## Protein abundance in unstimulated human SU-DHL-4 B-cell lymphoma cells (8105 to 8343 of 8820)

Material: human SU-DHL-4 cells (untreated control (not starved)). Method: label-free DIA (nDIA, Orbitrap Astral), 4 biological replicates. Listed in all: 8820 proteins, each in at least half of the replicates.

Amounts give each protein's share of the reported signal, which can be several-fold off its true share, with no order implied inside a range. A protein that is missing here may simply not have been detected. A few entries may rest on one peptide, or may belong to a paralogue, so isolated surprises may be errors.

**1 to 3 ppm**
ABHD18 Protein ABHD18
ABHD4 (Lyso)-N-acylphosphatidylethanolamine lipase
ADAD1 Adenosine deaminase domain-containing protein 1
ADAM28 Disintegrin and metalloproteinase domain-containing protein 28
ADAMTS13 A disintegrin and metalloproteinase with thrombospondin motifs 13
ADARB1 Double-stranded RNA-specific editase 1
ADH7 All-trans-retinol dehydrogenase [NAD(+)] ADH7
AGO4 Protein argonaute-4
AGRN Agrin
ALOX12 Polyunsaturated fatty acid lipoxygenase ALOX12
ANGEL1 Protein angel homolog 1
ANKRD10 Ankyrin repeat domain-containing protein 10
ANKS3 Ankyrin repeat and SAM domain-containing protein 3
ANTXR2 Anthrax toxin receptor 2
AREL1 Apoptosis-resistant E3 ubiquitin protein ligase 1
ARHGEF37 Rho guanine nucleotide exchange factor 37
ASB13 Ankyrin repeat and SOCS box protein 13
ATF5 Cyclic AMP-dependent transcription factor ATF-5
ATP23 Mitochondrial inner membrane protease ATP23 homolog
ATP7B Copper-transporting ATPase 2
B3GNTL1 Queuosine-tRNA galactosyltransferase
BEND4 BEN domain-containing protein 4
BNIP3 BCL2/adenovirus E1B 19 kDa protein-interacting protein 3
BORA Protein aurora borealis
BTN3A3 Butyrophilin subfamily 3 member A3
C1orf74 UPF0739 protein C1orf74
C5orf34 Uncharacterized protein C5orf34
CACNB1 Voltage-dependent L-type calcium channel subunit beta-1
CBX6 Chromobox protein homolog 6
CCDC138 Coiled-coil domain-containing protein 138
CCDC28B Coiled-coil domain-containing protein 28B
CCNE1 G1/S-specific cyclin-E1
CCNQ Cyclin-Q
CDK18 Cyclin-dependent kinase 18
CDKN2D Cyclin-dependent kinase 4 inhibitor D
CEP68 Centrosomal protein of 68 kDa
CEP89 Centrosomal protein of 89 kDa
CEP95 Centrosomal protein of 95 kDa
CHCHD10 Coiled-coil-helix-coiled-coil-helix domain-containing protein 10, mitochondrial
CHFR E3 ubiquitin-protein ligase CHFR
CHSY3 Chondroitin sulfate synthase 3
CLGN Calmegin
CLK1 Dual specificity protein kinase CLK1
COCH Cochlin
COL4A4 Collagen alpha-4(IV) chain
COPZ2 Coatomer subunit zeta-2
COQ3 Ubiquinone biosynthesis O-methyltransferase, mitochondrial
CRAMP1 Protein cramped-like
CTC1 CST complex subunit CTC1
DCAF15 DDB1- and CUL4-associated factor 15
DCHS2 Protocadherin-23
DCUN1D3 DCN1-like protein 3
DMTF1 Cyclin-D-binding Myb-like transcription factor 1
DNASE1L1 Deoxyribonuclease-1-like 1
DUSP7 Dual specificity protein phosphatase 7
DZIP3 E3 ubiquitin-protein ligase DZIP3
E2F6 Transcription factor E2F6
E4F1 Transcription factor E4F1
ENPP1 Ectonucleotide pyrophosphatase/phosphodiesterase family member 1
EOLA1 Protein EOLA1
EPSTI1 Epithelial-stromal interaction protein 1
ETFRF1 Electron transfer flavoprotein regulatory factor 1
EXTL2 Exostosin-like 2
EYA4 Protein phosphatase EYA4
FAM135A Protein FAM135A
FAM219B Protein FAM219B
FANCC Fanconi anemia group C protein
FBXO10 F-box only protein 10
FBXO41 F-box only protein 41
FOXJ2 Forkhead box protein J2
FOXO3 Forkhead box protein O3
GALNT16 Polypeptide N-acetylgalactosaminyltransferase 16
GAS7 Growth arrest-specific protein 7
GK5 Glycerol kinase 5
GNPTG N-acetylglucosamine-1-phosphotransferase subunit gamma
GPATCH2L G patch domain-containing protein 2-like
HACE1 E3 ubiquitin-protein ligase HACE1
HDAC10 Polyamine deacetylase HDAC10
HEMK1 MTRF1L release factor glutamine methyltransferase
HEXIM2 Protein HEXIM2
HIVEP1 Zinc finger protein 40
HMSD Serpin-like protein HMSD
IFT172 Intraflagellar transport protein 172 homolog
IFT22 Intraflagellar transport protein 22 homolog
IFT57 Intraflagellar transport protein 57 homolog
IFT88 Intraflagellar transport protein 88 homolog
IGF1R Insulin-like growth factor 1 receptor
IPP Actin-binding protein IPP
IRAK2 Interleukin-1 receptor-associated kinase-like 2
ITPRIPL1 Inositol 1,4,5-trisphosphate receptor-interacting protein-like 1
JAK3 Tyrosine-protein kinase JAK3
JRK Jerky protein homolog
KCNQ5 Potassium voltage-gated channel subfamily KQT member 5
KCTD6 BTB/POZ domain-containing protein KCTD6
KCTD7 BTB/POZ domain-containing protein KCTD7
KLHL2 Kelch-like protein 2
KRCC1 Lysine-rich coiled-coil protein 1
LCOR Ligand-dependent corepressor
LIPT1 Lipoyl amidotransferase LIPT1, mitochondrial
LMBRD1 Lysosomal cobalamin transport escort protein LMBD1
LMO4 LIM domain transcription factor LMO4
LOC402624 C2H2-type domain-containing protein
MAML1 Mastermind-like protein 1
MAPK6 Mitogen-activated protein kinase 6
MAST1 Microtubule-associated serine/threonine-protein kinase 1
MAT1A S-adenosylmethionine synthase isoform type-1
MBOAT2 Membrane-bound glycerophospholipid O-acyltransferase 2
MEX3D RNA-binding protein MEX3D
MFSD14A Hippocampus abundant transcript 1 protein
MKNK2 MAP kinase-interacting serine/threonine-protein kinase 2
MLH3 DNA mismatch repair protein Mlh3
MLLT10 Protein AF-10
MLX Max-like protein X
MOSPD3 Motile sperm domain-containing protein 3
MSANTD7 Myb/SANT-like DNA-binding domain-containing protein 7
MTMR8 Phosphatidylinositol-3,5-bisphosphate 3-phosphatase MTMR8
MTRF1L Peptide chain release factor 1-like, mitochondrial
MYBL1 Myb-related protein A
N4BP2L2 NEDD4-binding protein 2-like 2
N4BP3 NEDD4-binding protein 3
NABP1 SOSS complex subunit B2
NAPB Beta-soluble NSF attachment protein
NFE2L1 Endoplasmic reticulum membrane sensor NFE2L1
NLRP1 NACHT, LRR and PYD domains-containing protein 1
NSUN7 Putative methyltransferase NSUN7
NUDT14 Uridine diphosphate glucose pyrophosphatase NUDT14
OXLD1 Oxidoreductase-like domain-containing protein 1
P2RY12 P2Y purinoceptor 12
PCGF5 Polycomb group RING finger protein 5
PDE4A 3',5'-cyclic-AMP phosphodiesterase 4A
PEMT Phosphatidylethanolamine N-methyltransferase
PGAM4 Probable phosphoglycerate mutase 4
PIDD1 p53-induced death domain-containing protein 1
PIGV GPI alpha-1,6-mannosyltransferase 2
PLD2 Phospholipase D2
PLXND1 Plexin-D1
PPM1K Protein phosphatase Mn(2+)-dependent 1K
PSTPIP1 Proline-serine-threonine phosphatase-interacting protein 1
PTCH1 Protein patched homolog 1
PYURF Protein preY, mitochondrial
RAD52 DNA repair protein RAD52 homolog
RBM48 RNA-binding protein 48
RC3H2 Roquin-2
RCOR2 REST corepressor 2
RNF115 E3 ubiquitin-protein ligase RNF115
RNF141 RING finger protein 141
RNFT1 E3 ubiquitin-protein ligase RNFT1
RNPEPL1 Aminopeptidase RNPEPL1
ROBO2 Roundabout homolog 2
ROGDI Protein rogdi homolog
RSAD1 Radical S-adenosyl methionine domain-containing protein 1, mitochondrial
S100A1 Protein S100-A1
SARAF Store-operated calcium entry-associated regulatory factor
SCAPER S phase cyclin A-associated protein in the endoplasmic reticulum
SELENOS Selenoprotein S
SESTD1 SEC14 domain and spectrin repeat-containing protein 1
SETD6 N-lysine methyltransferase SETD6
SETD9 SET domain-containing protein 9
SFMBT2 Scm-like with four MBT domains protein 2
SIAH1 E3 ubiquitin-protein ligase SIAH1
SLC10A7 Sodium/bile acid cotransporter 7
SLC25A26 Mitochondrial S-adenosylmethionine carrier protein
SLC30A4 Probable proton-coupled zinc antiporter SLC30A4
SLC4A5 Electrogenic sodium bicarbonate cotransporter 4
SLF2 SMC5-SMC6 complex localization factor protein 2
SMURF2 E3 ubiquitin-protein ligase SMURF2
SOX9 Transcription factor SOX-9
SPATA20 Spermatogenesis-associated protein 20
SPIB Transcription factor Spi-B
SPIDR DNA repair-scaffolding protein
SPOP Speckle-type POZ protein
SPRTN DNA-dependent metalloprotease SPRTN
SRRD SRR1-like protein
SSX2IP Afadin- and alpha-actinin-binding protein
STARD10 START domain-containing protein 10
STARD5 StAR-related lipid transfer protein 5
STK16 Serine/threonine-protein kinase 16
SUMO3 Small ubiquitin-related modifier 3
SYBU Syntabulin
TCHP Trichoplein keratin filament-binding protein
TFDP2 Transcription factor Dp-2
TGDS dTDP-D-glucose 4,6-dehydratase
THUMPD2 U6 snRNA (guanine-N(2))-methyltransferase THUMPD2
TIAM2 Rho guanine nucleotide exchange factor TIAM2
TLR6 Toll-like receptor 6
TLR9 Toll-like receptor 9
TMCC2 Transmembrane and coiled-coil domains protein 2
TMCO3 Transmembrane and coiled-coil domain-containing protein 3
TMEM143 Transmembrane protein 143
TMEM14B Transmembrane protein 14B
TMEM185B Transmembrane protein 185B
TMEM219 Insulin-like growth factor-binding protein 3 receptor
TMEM59 Transmembrane protein 59
TMEM9 Proton-transporting V-type ATPase complex assembly regulator TMEM9
TMEM94 Transmembrane protein 94
TMEM9B Transmembrane protein 9B
TMUB2 Transmembrane and ubiquitin-like domain-containing protein 2
TPCN2 Two pore channel protein 2
TRAF7 E3 ubiquitin-protein ligase TRAF7
TRIM34 E3 ubiquitin-protein ligase TRIM34
TRIM44 Tripartite motif-containing protein 44
TRIM46 Tripartite motif-containing protein 46
TRIM68 E3 ubiquitin-protein ligase TRIM68
TRIM8 E3 ubiquitin-protein ligase TRIM8
TTC12 Tetratricopeptide repeat protein 12
UBE2E3 Ubiquitin-conjugating enzyme E2 E3
UBXN2A UBX domain-containing protein 2A
UCP2 Dicarboxylate carrier SLC25A8
ULBP3 UL16-binding protein 3
ULK1 Serine/threonine-protein kinase ULK1
UNC50 Protein unc-50 homolog
UQCC4 Ubiquinol-cytochrome c reductase complex assembly factor 4
VANGL1 Vang-like protein 1
WDR53 WD repeat-containing protein 53
XYLT1 Xylosyltransferase 1
ZBED5 Zinc finger BED domain-containing protein 5
ZBTB34 Zinc finger and BTB domain-containing protein 34
ZBTB5 Zinc finger and BTB domain-containing protein 5
ZBTB9 Zinc finger and BTB domain-containing protein 9
ZFX Zinc finger X-chromosomal protein
ZMYM5 Zinc finger MYM-type protein 5
ZNF14 Zinc finger protein 14
ZNF174 Zinc finger protein 174
ZNF189 Zinc finger protein 189
ZNF253 Zinc finger protein 253
ZNF317 Zinc finger protein 317
ZNF324 Zinc finger protein 324A
ZNF480 Zinc finger protein 480
ZNF486 Zinc finger protein 486
ZNF564 Zinc finger protein 564
ZNF611 Zinc finger protein 611
ZNF639 Zinc finger protein 639
ZNF7 Zinc finger protein 7
ZNF708 Zinc finger protein 708
ZNF721 Zinc finger protein 721
ZNF780A Zinc finger protein 780A
ZNF839 Zinc finger protein 839
ZNG1B Zinc-regulated GTPase metalloprotein activator 1B
ZSCAN29 Zinc finger and SCAN domain-containing protein 29